Mus musculus R3hcc1 – R3H and coiled-coil domain-containing protein 1

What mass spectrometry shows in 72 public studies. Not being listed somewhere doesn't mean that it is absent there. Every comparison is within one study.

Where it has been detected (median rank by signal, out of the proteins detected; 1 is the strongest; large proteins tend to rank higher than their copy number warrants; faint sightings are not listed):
* round spermatids [no. 2300 of 6100 (2 studies, 2100 to 2600)]
* testis [no. 2700 of 5900 (3 studies, 2700 to 3400)]
* cerebral cortex [no. 3000 of 7200 (3 studies, 3000 to 5200)]
* embryo head [no. 3200 of 7400 (1 study)]
* activated CD4+ T cells [no. 2700 of 4600 (2 studies, 2600 to 2700)]
* podocytes [no. 3500 of 7400 (1 study)]
* cortical neurons (Mus musculus with West Nile virus) [no. 2900 of 4800 (1 study)]
* B cells [no. 3800 of 7500 (1 study)]
* pancreas [no. 3800 of 7400 (2 studies, 3600 to 4100)]
* embryo [no. 3400 of 5700 (1 study)]
* head [no. 3400 of 5800 (1 study)]
* fibroblasts [no. 4100 of 7900 (1 study)]
* midbrain [no. 3400 of 5100 (1 study)]
* E0771 cells [no. 3700 of 6000 (1 study)]
* spermatogonia [no. 4100 of 7300 (1 study)]
* Th17 cells [no. 3800 of 6000 (1 study)]
* pluripotent stem cells [no. 4100 of 7000 (1 study)]
* embryonic fibroblasts [no. 4000 of 6700 (7 studies, 3100 to 5900)]
* hepatoma cells [no. 4600 of 8600 (1 study)]
* spermatocytes [no. 4200 of 7000 (1 study)]
* embryonic stem cells [no. 4300 of 7200 (3 studies, 4100 to 5000)]
* posterior presomitic mesoderm [no. 4500 of 7800 (1 study)]
* Th2 cells [no. 4300 of 7200 (2 studies, 4100 to 4600)]
* mast cells [no. 4300 of 6600 (1 study)]
* CD8+ T cells [no. 4600 of 7400 (4 studies, 3400 to 5000)]
* liver [no. 4600 of 7500 (6 studies, 3100 to 5900)]
* ML-1 cells [no. 4700 of 7000 (1 study)]
* cortical neurons [no. 4700 of 6900 (3 studies, 2800 to 4800)]
* lymph node T cells [no. 4800 of 7000 (1 study)]
* brain [no. 5500 of 9400 (3 studies, 4400 to 6000)]
* retina [no. 4900 of 7300 (1 study)]
* primary neurons [no. 5500 of 9200 (1 study)]
* T cells [no. 5000 of 7400 (1 study)]
* Hepa 1-6 cells [no. 5100 of 7800 (1 study)]
* anterior presomitic mesoderm [no. 5000 of 7500 (1 study)]
* somites [no. 5100 of 7500 (1 study)]
* lung fibroblasts [no. 4900 of 7100 (1 study)]
* kidney [no. 6000 of 11000 (1 study)]
* thalamus [no. 5700 of 8800 (1 study)]
* blood progenitor cells [no. 5500 of 8300 (1 study)]
* striatum [no. 5700 of 8800 (1 study)]
* MIN6 cells [no. 5700 of 8300 (1 study)]
* glomeruli [no. 6400 of 9700 (1 study)]

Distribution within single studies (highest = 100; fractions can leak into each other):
* blastocyst 100, morula 83
* fractions of neural stem cells: cytosol 100, whole 62, nucleus 20

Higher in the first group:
* anti-CD40 + IL-4 (40 h) vs naive [B cells purified from lymph nodes of adult C57BL/6 mice]: 2.1x (n=3)
* anti-IgM (40 h) vs naive [B cells purified from lymph nodes of adult C57BL/6 mice]: 2x (n=3)
* anti-IgM + anti-CD40 (40 h) vs naive [B cells purified from lymph nodes of adult C57BL/6 mice]: 2.5x (n=3)
* anti-IgM + anti-CD40 + IL-4 (40 h) vs naive [B cells purified from lymph nodes of adult C57BL/6 mice]: 2.7x (n=3)
* anti-IgM + IL-4 (40 h) vs naive [B cells purified from lymph nodes of adult C57BL/6 mice]: 2.7x (n=3)
* CD3/CD28 stimulation for 48 h vs not stimulated, Foxk1 knockout [CD8+ T cells from wild-type mice]: 2.7x (n=4)
* 96 h vs 0 h [mouse embryonic stem cell-derived gastruloids]: 2x (n=3)
* 120 h vs 0 h [mouse embryonic stem cell-derived gastruloids]: 1.8x (n=3)
* 72 h vs 0 h [mouse embryonic stem cell-derived gastruloids]: 2.1x (n=3)
* NPLC0393 vs no NPLC0393, both with CCl4 [liver of male C57BL/6 mice]: 1.8x (n=3)
* hepatocyte-specific Atg7 knockout vs control [cytoplasmic fraction of livers from 3-month-old C57BL/6 mice]: 2.7x
* 32 °C vs 37 °C, both in 350 mOsm/l medium [quiescent primary lung fibroblasts from mice, grown to confluence in culture]: 1.6x (n=2)
* round spermatids vs late diplotene spermatocytes [sorted male germ cells from mouse testis]: 4x (n=3)

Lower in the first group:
* Myc knockout vs control [splenic follicular B cells from mice, sorted and activated in culture with anti-IgM and IL-4 for 24 h]: 1.6x (n=3)
* epiblast-like stem cells (72 h) vs 2iL ground state [mouse E14Tg2a embryonic stem cells]: quantified only in 2iL ground state (n=3)
* 2iL to serum/LIF for 3 days vs 2iL [mouse E14Tg2a embryonic stem cells]: quantified only in 2iL ground state (n=3)
* 2iL to serum/LIF for 7 days vs 2iL [mouse E14Tg2a embryonic stem cells]: quantified only in 2iL ground state (n=3)
* Cideb ASO vs control ASO, both on CDAHFD [liver of mice fed a choline-deficient, L-amino acid-defined, high-fat diet]: 1.6x (n=6)
* CCl4 vs olive oil control [liver of male C57BL/6 mice]: 2.4x (n=3)

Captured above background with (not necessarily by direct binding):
* 5' cap0 dsRNA vs 5' hydroxyl dsRNA [nucleic acid affinity pull-downs from lysates of mouse RAW 264.7 macrophages]: quantified only in dsRNA-CAP0 (n=4)

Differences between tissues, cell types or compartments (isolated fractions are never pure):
* kidney vs brain [Mus musculus]: 1.3x lower (n=2)
* nucleus vs whole cell input [mouse neural stem cells]: 2.9x lower (n=4)
* nucleus vs cytosol [mouse neural stem cells]: 4.8x lower (n=4)

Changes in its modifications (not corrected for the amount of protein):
* S196 phosphorylation (Q8BSI6): insulin (100 nM, 10 min) vs no insulin, in control cells [mouse 3T3-L1 adipocytes differentiated in culture]: quantified only in control insulin (n=6)
* S196 phosphorylation (Q8BSI6): insulin (100 nM, 10 min) vs no insulin, in dexamethasone-treated cells [mouse 3T3-L1 adipocytes differentiated in culture]: quantified only in dex insulin (n=4)
* S196 phosphorylation (Q8BSI6): insulin (100 nM, 10 min) vs no insulin, in MPQ-treated cells [mouse 3T3-L1 adipocytes differentiated in culture]: quantified only in MPQ insulin (n=4)
* S296 phosphorylation (Q8BSI6): HBSS starvation (1 h) vs fed DMEM, in ULK1-re-expressing cells [ULK1/ULK2 double knockout mouse embryonic fibroblasts]: 1.7x higher (n=5)